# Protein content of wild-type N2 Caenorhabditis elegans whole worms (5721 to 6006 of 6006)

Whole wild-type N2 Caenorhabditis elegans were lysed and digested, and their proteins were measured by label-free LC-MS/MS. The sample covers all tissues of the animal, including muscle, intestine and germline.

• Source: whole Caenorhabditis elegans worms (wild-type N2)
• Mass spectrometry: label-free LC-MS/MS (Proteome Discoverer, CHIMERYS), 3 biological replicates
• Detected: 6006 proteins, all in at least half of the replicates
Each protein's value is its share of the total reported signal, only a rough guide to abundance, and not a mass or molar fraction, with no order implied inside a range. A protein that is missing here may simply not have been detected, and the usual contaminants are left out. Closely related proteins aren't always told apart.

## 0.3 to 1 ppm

| gene | protein name |
| --- | --- |
| abhd-5.2 | Abhydrolase domain-containing protein abhd-5.2 |
| acl-11 | PlsC domain-containing protein |
| acs-20 | Fatty Acid CoA Synthetase family |
| acs-21 | Fatty Acid CoA Synthetase family |
| aha-1 | Aryl hydrocarbon receptor nuclear translocator homolog |
| algn-10 | Dol-P-Glc:Glc(2)Man(9)GlcNAc(2)-PP-Dol alpha-1,2-glucosyltransferase |
| arrd-22 | Arrestin_C domain-containing protein |
| atg-16.1 | Autophagic-related protein 16.1 |
| attf-4 | AT hook-containing protein attf-4 |
| B0001.8 | SET domain-containing protein |
| B0353.1 | ASD2 domain-containing protein |
| bath-38 | BTB and MATH domain-containing protein 38 |
| C02B10.6 | Tyrosine-protein phosphatase |
| C06B3.6 | DUF3444 domain-containing protein |
| C13B9.2 | Uncharacterized protein C13B9.2 |
| C18A11.1 | FBA_2 domain-containing protein |
| C25A1.1 | FAM192A_Fyv6_N domain-containing protein |
| C27B7.7 | Ig-like and fibronectin type-III domain-containing protein C27B7.7 |
| C29E4.15 | DUF2189 domain-containing protein |
| C32H11.4 | CUB_2 domain-containing protein |
| C34F11.2 | DUF4440 domain-containing protein |
| C50B6.9 | Hydrolase_4 domain-containing protein |
| C53A5.13 | Fibronectin type-III domain-containing protein |
| C55B6.1 | FGGY_C domain-containing protein |
| cdr-7 | CaDmium Responsive |
| ced-9 | Apoptosis regulator ced-9 |
| CELE_D1025.1 | ERCC4 domain-containing protein |
| CELE_F02C12.1 | ZZ-type domain-containing protein |
| CELE_F13B12.6 | SH2 domain-containing protein |
| CELE_F13D2.1 | A2M domain-containing protein |
| CELE_F16F9.4 | Abhydrolase_3 domain-containing protein |
| CELE_F17B5.8 | Fuz_longin_1 domain-containing protein |
| CELE_F23F1.6 | AA_permease_C domain-containing protein |
| CELE_F26F12.3 | IBR domain-containing protein |
| CELE_F26F4.5 | Calponin-homology (CH) domain-containing protein |
| CELE_F27D4.6 | C2H2-type domain-containing protein |
| CELE_F32B5.7 | Glycine-rich domain-containing protein 1 |
| CELE_F39H12.1 | Pericentrin |
| CELE_F40G12.11 | Glutamic acid-rich protein |
| CELE_F43B10.1 | EF-hand domain-containing protein |
| CELE_F46F11.8 | C2H2-type domain-containing protein |
| CELE_F49H12.3 | BTB_2 domain-containing protein |
| CELE_F54D5.5 | Uncharacterized protein |
| CELE_F55A11.7 | RING-CH-type domain-containing protein |
| CELE_F56C11.5 | MARVEL domain-containing protein |
| CELE_F57C9.4 | C2H2-type domain-containing protein |
| CELE_F58D5.7 | Uncharacterized protein |
| CELE_F58H1.8 | Uncharacterized protein |
| CELE_H05L14.2 | RING-type domain-containing protein |
| CELE_K02B7.3 | DUF148 domain-containing protein |
| CELE_K05B2.4 | Acyl-coenzyme A thioesterase 1-like |
| CELE_K07A1.5 | Lipoprotein |
| CELE_M03C11.3 | PH domain-containing protein |
| CELE_M70.5 | RING-type domain-containing protein |
| CELE_T10E9.14 | KH domain-containing protein |
| CELE_T12G3.2 | Protein kinase domain-containing protein |
| CELE_T28H10.2 | ShKT domain-containing protein |
| CELE_W02H5.2 | SOCS box domain-containing protein |
| CELE_W03C9.2 | Uncharacterized protein |
| CELE_W04D2.4 | C2H2-type domain-containing protein |
| CELE_W06F12.2 | Zinc finger protein |
| CELE_Y113G7C.1 | Protein-tyrosine-phosphatase |
| CELE_Y34D9A.3 | THO complex subunit 2 |
| CELE_Y37E3.1 | TTC5_OB domain-containing protein |
| CELE_Y40H7A.10 | Cathepsin L-like proteinase |
| CELE_Y43B11AR.3 | TruB_N domain-containing protein |
| CELE_Y45F10A.7 | DEP domain-containing protein |
| CELE_Y50D4A.1 | Fanconi-associated nuclease |
| CELE_Y50D4A.4 | Mic1 domain-containing protein |
| CELE_Y53G8AR.8 | ATP synthase subunit s, mitochondrial |
| CELE_Y69A2AR.19 | WSN domain-containing protein |
| CELE_Y97E10AR.3 | SPK domain-containing protein |
| CELE_ZK1055.6 | Protein F37C4.5 |
| cest-12 | Carboxyl ESTerase domain containing |
| clec-66 | C-type LECtin |
| cls-1 | Protein CLASP-1 |
| cnt-2 | Arf-GAP with ANK repeat and PH domain-containing protein cnt-2 |
| coa-4 | Cytochrome Oxidase Assembly subunits |
| cpt-6 | Carn_acyltransf domain-containing protein |
| crp-1 | Cdc-42 Related Protein |
| cuti-1 | Protein cuti-1 |
| dgk-4 | Diacylglycerol kinase |
| dhhc-9 | Palmitoyltransferase |
| dkf-1 | Serine/threonine-protein kinase dkf-1 |
| dom-3 | Decapping nuclease dom-3 |
| egl-44 | TEA domain-containing protein |
| elt-2 | Transcription factor elt-2 |
| eri-7 | Enhanced RNAI (RNA interference) |
| F08G2.4 | Uncharacterized protein F08G2.4 |
| fis-2 | FIS1-related protein fis-2 |
| gei-8 | Nuclear receptor corepressor 1 |
| gem-4 | Gon-2 Extragenic Modifier |
| gld-4 | Poly(A) RNA polymerase gld-4 |
| glit-1 | Neuroligin-like protein glit-1 |
| glp-1 | Protein glp-1 |
| gop-1 | Protein CLEC16A homolog |
| grk-1 | G protein-coupled receptor kinase 1 |
| gst-16 | Glutathione S-Transferase |
| gst-41 | Glutathione S-Transferase |
| hum-6 | Unconventional myosin heavy chain 6 |
| josd-1 | ubiquitinyl hydrolase 1 |
| jph-1 | JunctoPHilin |
| kpc-1 | Furin-like protease kpc-1 |
| lact-5 | Beta-lactamase domain-containing protein |
| lin-2 | Protein lin-2 |
| lrk-1 | Leucine-rich repeat serine/threonine-protein kinase 1 |
| ltd-1 | Lim and transglutaminase domain protein ltd-1 |
| mab-31 | Male abnormal protein mab-31 |
| maco-1 | Macoilin |
| maea-1 | E3 ubiquitin-protein transferase MAEA |
| mak-1 | MAP kinase-activated protein kinase mak-1 |
| marc-3 | E3 ubiquitin-protein ligase marc-3 |
| mdt-27 | MeDiaTor |
| mdt-29 | Mediator of RNA polymerase II transcription subunit 29 |
| mec-18 | AMP-binding domain-containing protein |
| mel-26 | Protein maternal effect lethal 26 |
| mlc-6 | Myosin Light Chain |
| mys-1 | Histone acetyltransferase Tip60 homolog |
| nhr-100 | Nuclear hormone receptor family member nhr-100 |
| nhr-45 | Nuclear Hormone Receptor family |
| nhr-47 | Nuclear hormone receptor family member nhr-47 |
| nhr-70 | Nuclear Hormone Receptor family |
| nnt-1 | proton-translocating NAD(P)(+) transhydrogenase |
| nprl-2 | Nitrogen Permease Regulator Like homolog |
| nyn-1 | RNase_Zc3h12a_2 domain-containing protein |
| orc-1 | Origin recognition complex subunit 1 |
| otub-2 | OTU domain-containing protein |
| par-2 | RING-type domain-containing protein |
| pes-4 | Patterned Expression Site |
| pgs-1 | CDP-diacylglycerol--glycerol-3-phosphate 3-phosphatidyltransferase |
| phf-14 | PHd Finger family |
| picd-1 | Pry-1 Interacting and CABIN1 Domain containing |
| pks-1 | Fatty acid synthase |
| prx-13 | Peroxisomal membrane protein PEX13 |
| R11F4.1 | Probable glycerol kinase |
| rad-26 | Helicase ARIP4 |
| rad-54.l | DNA repair and recombination protein RAD54-like |
| ras-1 | GTP binding protein |
| rde-10 | RNA interference defective protein 10 |
| rga-3 | Rho-GAP domain-containing protein |
| rpb-6 | Probable DNA-directed RNA polymerases I, II, and III subunit RPABC2 |
| rpl-11.1 | Large ribosomal subunit protein uL5A |
| san-1 | BUB1 N-terminal domain-containing protein |
| sas-6 | Spindle assembly abnormal protein 6 |
| sbp-1 | Sterol regulatory element binding protein sbp-1 |
| sedl-1 | Probable trafficking protein particle complex subunit 2 |
| sel-10 | F-box/WD repeat-containing protein sel-10 |
| smgl-2 | ATP-dependent RNA helicase DHX34 |
| smrc-1 | SWI/SNF-related matrix-associated actin-dependent regulator of chromatin subfamily A-like protein 1 homolog |
| sna-1 | Small Nuclear RNA (snRNA) Associated protein |
| snf-6 | Sodium-dependent acetylcholine transporter |
| spat-3 | E3 ubiquitin-protein ligase RING2 homolog spat-3 |
| spe-5 | V-type proton ATPase subunit B 2 |
| sptf-3 | Specificity protein transcription factor 3 |
| sqst-1 | SeQueSTosome related |
| subs-4 | Glycosyltransferase family 92 protein |
| sulp-8 | Anion transporter SULP-8a |
| syx-17 | t-SNARE coiled-coil homology domain-containing protein |
| syx-3 | Putative syntaxin-3 |
| taf-6.1 | TAF domain-containing protein |
| tag-304 | Ubiquitin ligase complex subunit |
| tag-344 | Protein kinase domain-containing protein |
| tbc-10 | Rab-GAP TBC domain-containing protein |
| tftc-5 | Transcription Factor ThreeC subunit (GTF3C homolog) |
| trpp-12 | TRansport Protein Particle |
| trpp-9 | TRansport Protein Particle |
| ugt-7 | glucuronosyltransferase |
| unc-41 | Putative stoned B-like protein |
| usp-33 | Ubiquitin carboxyl-terminal hydrolase |
| vhl-1 | von Hippel-Lindau tumor suppressor homolog |
| vps-33.2 | Vacuolar protein sorting-associated protein 33B |
| Y53G8AM.8 | HTH CENPB-type domain-containing protein |
| Y59C2A.2 | Membralin |
| ZC373.5 | Probable methylthioribulose-1-phosphate dehydratase |
| zig-6 | Zwei Ig domain protein zig-6 |

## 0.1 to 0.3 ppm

| symbol | description |
| --- | --- |
| acp-2 | ACid Phosphatase family |
| acs-10 | Fatty Acid CoA Synthetase family |
| arf-1.1 | ADP-ribosylation factor 1-like 1 |
| arl-6 | ADP-ribosylation factor-like protein 6 |
| arrd-10 | Arrestin_C domain-containing protein |
| arrd-7 | Arrestin_C domain-containing protein |
| atf-7 | Transcription factor atf-7 |
| B0303.14 | Uncharacterized protein B0303.14 |
| best-13 | Bestrophin homolog 13 |
| best-17 | Bestrophin homolog 17 |
| brc-1 | Breast cancer type 1 susceptibility protein homolog |
| C06A8.6 | Protein phosphatase 1 regulatory subunit 7 |
| C06B8.2 | Nucleotid_trans domain-containing protein |
| C06C3.4 | Secreted protein |
| C09E8.1 | Sodium-and chloride-dependent glycine transporter 2 |
| C27H5.2 | TDP43_N domain-containing protein |
| C27H6.9 | PDDEXK_1 domain-containing protein |
| C33G3.4 | Probable beta-mannosidase |
| C35D10.10 | Thioredoxin-related transmembrane protein 2 homolog |
| cdc-25.1 | M-phase inducer phosphatase cdc-25.1 |
| ced-11 | Protein ced-11 |
| CELE_F02E9.7 | Tartrate-resistant acid phosphatase type 5 |
| CELE_F10G8.8 | Protein outspread |
| CELE_F13H8.11 | Lipase_GDSL domain-containing protein |
| CELE_F15B10.3 | Skp1 domain-containing protein |
| CELE_F23F1.10 | Reverse transcriptase domain-containing protein |
| CELE_F28C1.1 | DRY_EERY domain-containing protein |
| CELE_F48B9.8 | RDD domain-containing protein |
| CELE_M18.6 | CULT domain-containing protein |
| CELE_R03H10.7 | REPA_OB_2 domain-containing protein |
| CELE_R07E3.6 | Prion-like-(Q/N-rich)-domain-bearing protein |
| CELE_T02E1.2 | Fungal_trans domain-containing protein |
| CELE_T04F3.3 | Tyrosine-protein phosphatase domain-containing protein |
| CELE_T20F7.1 | C2H2-type domain-containing protein |
| CELE_T22D1.5 | EF-hand domain-containing protein |
| CELE_W03F9.4 | Carn_acyltransf domain-containing protein |
| CELE_W04B5.5 | Protein kinase domain-containing protein |
| CELE_Y39G10AR.11 | TPR_MLP1_2 domain-containing protein |
| CELE_Y39G8B.2 | Aldo_ket_red domain-containing protein |
| CELE_Y55B1AR.2 | Flocculation protein FLO11 |
| CELE_Y55D9A.2 | G-patch domain-containing protein |
| CELE_Y60A3A.8 | FTH domain-containing protein |
| CELE_Y61A9LA.1 | MFS domain-containing protein |
| cest-2.1 | COesterase domain-containing protein |
| cls-3 | Protein CLASP-3 |
| cnk-1 | Connector enhancer of kinase suppressor of ras |
| cpsf-4 | Cleavage and polyadenylation specificity factor subunit 4 |
| cyy-1 | Cyclin-Y |
| daf-3 | Smad protein daf-3 |
| dhhc-14 | Palmitoyltransferase |
| dph-7 | WD_REPEATS_REGION domain-containing protein |
| dsl-6 | Delta-like protein |
| eat-5 | Innexin eat-5 |
| exo-1 | Exonuclease 1 |
| F13H10.3 | Sodium-coupled neutral amino acid transporter 9 homolog |
| fbxa-167 | F-box domain-containing protein |
| fbxa-76 | F-box domain-containing protein |
| frm-2 | Moesin/ezrin/radixin homolog 1 |
| glc-2 | Glutamate-gated chloride channel subunit beta |
| gtap-1 | Gamma-Tubulin Associating Protein |
| hum-7 | Heavy chain, Unconventional Myosin |
| impt-1 | Protein IMPACT homolog |
| let-23 | receptor protein-tyrosine kinase |
| lfe-2 | Inositol-trisphosphate 3-kinase homolog |
| mdt-10 | Mediator of RNA polymerase II transcription subunit 10 |
| mnk-1 | MAP kinase-interacting serine/threonine-protein kinase mnk-1 |
| moa-1 | Modifier Of Apl-1 activity |
| mrps-12 | Mitochondrial Ribosomal Protein, Small |
| mxt-1 | Eukaryotic translation initiation factor 4E-binding protein Mextli homolog |
| ncx-4 | Na_Ca_ex domain-containing protein |
| pan-1 | P-granule-associated novel protein 1 |
| piki-1 | Phosphatidylinositol 3-kinase piki-1 |
| pitp-1 | DDHD domain-containing protein |
| pqe-1 | Putative RNA exonuclease pqe-1 |
| prx-2 | RING-type domain-containing protein |
| ptr-18 | Patched-related protein 18 |
| ptr-4 | SSD domain-containing protein |
| rab-19 | RAB family |
| rbr-2 | Lysine-specific demethylase rbr-2 |
| rde-1 | Piwi domain-containing protein |
| rgl-1 | Ral guanine nucleotide dissociation stimulator-like 1 |
| rgs-2 | RGS domain-containing protein |
| rict-1 | RICTOR_V domain-containing protein |
| rrc-1 | GTPase-activating protein rrc-1 |
| sam-4 | BLOC-1-related complex subunit 5 |
| sap-140 | Spliceosome-Associated Protein |
| sgn-1 | SarcoGlycaN |
| skr-12 | Skp1-related protein |
| sma-9 | Transcription factor sma-9 |
| snf-1 | Sodium: Neurotransmitter symporter Family |
| spe-39 | Spermatogenesis-defective protein 39 |
| sqv-8 | Galactosylgalactosylxylosylprotein 3-beta-glucuronosyltransferase sqv-8 |
| tebp-2 | Double-strand telomeric DNA-binding proteins 2 |
| tnsl-1 | Ankyrin_rpt-contain_dom domain-containing protein |
| toca-2 | Transducer of Cdc42-dependent actin assembly protein 2 homolog |
| tofu-5 | Twenty One u-rna (21U-RNA) biogenesis Fouled Up |
| ttll-4 | Tubulin polyglutamylase ttll-4 |
| ttm-5 | Putative sphingolipid delta(4)-desaturase/C4-monooxygenase |
| ugt-4 | UDP-glucuronosyltransferase |
| wht-1 | ABC transporter ATP-binding protein/permease wht-1 |
| xrep-4 | F-box domain-containing protein |
| zfh-2 | Zinc Finger and Homeobox |

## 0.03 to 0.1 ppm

| symbol | protein name |
| --- | --- |
| C50D2.1 | Peptidase S1 domain-containing protein |
| CELE_Y48G1BR.1 | SEA domain-containing protein |
| cutl-23 | CUTiclin-Like |
| nhr-31 | Nuclear hormone receptor family member nhr-31 |
| nhr-88 | Nuclear receptor domain-containing protein |
| plc-3 | 1-phosphatidylinositol 4,5-bisphosphate phosphodiesterase gamma plc-3 |
| rpb-9 | DNA-directed RNA polymerase II subunit rpb-9 |
| taf-10 | Transcription initiation factor TFIID subunit 10 |
| tag-342 | Uncharacterized protein |